## Atp13a2 – Polyamine-transporting ATPase 13A2 in Mus musculus

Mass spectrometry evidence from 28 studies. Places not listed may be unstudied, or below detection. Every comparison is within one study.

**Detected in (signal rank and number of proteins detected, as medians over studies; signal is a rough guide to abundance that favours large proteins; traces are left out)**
primary neurons — #1000 of 9200 (1 study)
RAW264.7 cells — #2000 of 5100 (2 studies, 1400 to 2700)
splenic red pulp macrophages — #2500 of 6400 (1 study)
liver-recruited macrophages — #2300 of 4600 (1 study)
preosteoclasts — #2600 of 5600 (1 study)
mast cells — #3700 of 6600 (1 study)
cultured microglia — #4000 of 7000 (1 study)
BV-2 cells — #4400 of 8100 (1 study)
microglia — #3900 of 6200 (2 studies, 1800 to 6100)
bone marrow-derived macrophages — #4100 of 6400 (4 studies, 3800 to 4200)
B16 cells — #3900 of 5600 (1 study)
IMG microglial cells — #4800 of 8100 (1 study)
CD8+ T cells — #4700 of 7700 (2 studies, 4200 to 5300)
spinal cord macrophages — #5000 of 8400 (1 study)
peritoneal macrophages — #4600 of 6800 (1 study)
brain — #6300 of 9400 (1 study)

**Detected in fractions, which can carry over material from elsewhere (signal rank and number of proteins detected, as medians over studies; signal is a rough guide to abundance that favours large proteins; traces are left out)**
RAW264.7 cells, phagosomes — #810 of 2800 (1 study)
bone marrow, membranes — #1700 of 8500 (1 study)

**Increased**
splenic CD23+ B cells from mice, purified and stimulated in vitro; TLR9 ligand added vs none, in wild-type B cells stimulated with anti-IgM and anti-CD40: 1.5x (n=4)
splenic CD23+ B cells from mice, purified and stimulated in vitro; TLR9 ligand added vs none, in Rock1 knockout B cells stimulated with anti-IgM and anti-CD40: 1.5x (n=4)
membrane fraction of bone marrow cells from INR leukemic mice co-cultured with bone marrow endothelial cells; Compound 27 Elovl1 inhibitor (7 days) vs vehicle: 1.5x (n=3)
cultured primary mouse mast cells; IgE and IL-4 vs untreated: 1.7x (n=4)
acutely isolated (CD11b MACS) microglia from mice; Cln3Δex7/8 homozygous vs control, at 3 months of age: 1.9x (n=5)

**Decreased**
splenic follicular B cells from mice, sorted and activated in culture with anti-IgM and IL-4 for 24 h; Myc knockout vs control: 1.9x (n=3)
oocyte-like cells (mini-oocytes) induced in culture from mouse embryonic stem cells vs fully grown oocytes collected from ovaries of mice; 4F mini-oocytes (day 21) vs in vivo fully grown oocytes: 3.5x (n=3)

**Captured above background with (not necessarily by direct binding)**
anti-HA pull-downs from immortalized mouse embryonic fibroblasts; LysoTag lysosome IP vs mock IP, wild-type VPS35: quantified only in WT lysosome IP (n=6)
anti-HA pull-downs from immortalized mouse embryonic fibroblasts; LysoTag lysosome IP vs mock IP, VPS35 D620N: quantified only in D620N lysosome IP (n=6)
anti-HA lysosome immunoprecipitates from mouse Neuro-2a neuroblastoma cells; TMEM192-3xHA anti-HA LysoIP vs untagged background, cells expressing human APOE3: 1600x (n=3)
anti-HA lysosome immunoprecipitates from mouse Neuro-2a neuroblastoma cells; TMEM192-3xHA anti-HA LysoIP vs untagged background, cells expressing human APOE4: 120x (n=3)